## PC 18:3_20:5

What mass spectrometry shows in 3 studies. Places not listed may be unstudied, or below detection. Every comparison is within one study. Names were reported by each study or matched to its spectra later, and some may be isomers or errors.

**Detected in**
- skeletal muscle (Danio rerio); 1 study
- whole body (Haemonchus contortus); 1 study
- liver (Mus musculus); 1 study